## Cell division cycle 5 like (CDC5L), Sus scrofa [F1RQS5]

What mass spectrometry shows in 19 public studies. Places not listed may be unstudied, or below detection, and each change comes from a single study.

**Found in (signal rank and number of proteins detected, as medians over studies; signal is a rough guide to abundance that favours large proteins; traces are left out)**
  pancreatic ductal organoids — rank 1200 of 8300 (1 study)
  IPEC-J2 cells — rank 750 of 2000 (1 study)
  endometrium — rank 1300 of 5100 (1 study)
  peripheral blood mononuclear cells — rank 1100 of 2800 (1 study)
  lung — rank 1400 of 4600 (1 study)
  granulosa cells — rank 1300 of 3700 (2 studies, 550 to 2100)
  pancreas — rank 1800 of 6500 (2 studies, 1700 to 1900)
  IPEC-J2 cells (Sus scrofa with Salmonella enterica) — rank 1000 of 2100 (1 study)
  left atrium — rank 1600 of 5200 (1 study)
  right ventricle — rank 1600 of 5000 (1 study)
  right atrium — rank 1700 of 5200 (1 study)
  lung — rank 1800 of 6100 (1 study)
  left ventricle — rank 1600 of 5000 (1 study)
  jejunum — rank 1500 of 3500 (1 study)
  ileum — rank 1500 of 3300 (1 study)
  pituitary gland — rank 2000 of 6400 (1 study)
  kidney — rank 1500 of 3300 (1 study)
  liver — rank 1900 of 5600 (1 study)
  airway leukocytes — rank 1400 of 2400 (1 study)
  anterior pituitary cells — rank 2300 of 6400 (1 study)
  duodenum — rank 2000 of 3500 (1 study)
  stomach pylorus — rank 2000 of 3000 (1 study)
  cerebral cortex — rank 2500 of 4600 (1 study)
  proximal colon — rank 2200 of 3500 (1 study)
  caudate nucleus — rank 3200 of 5100 (1 study)
  longissimus dorsi muscle — rank 3200 of 5100 (1 study)

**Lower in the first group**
  6 months vs 0 months old, small-body Lijiang pigs, in longissimus dorsi muscle of small-body Lijiang pigs: 3.4× (n=3)